# Rattus norvegicus Kcnj6 – G protein-activated inward rectifier potassium channel 2

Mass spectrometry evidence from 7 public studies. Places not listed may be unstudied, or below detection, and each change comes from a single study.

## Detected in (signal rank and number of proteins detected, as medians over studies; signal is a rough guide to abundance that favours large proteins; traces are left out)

  hippocampus	no. 2500 of 5200 (6 studies, 530 to 3800)
  cerebellum molecular layer	no. 3500 of 5100 (1 study)

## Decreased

  NHE6 knockout vs wild type, in hippocampus of 8.5-month-old male rats: 1.3-fold (n=7)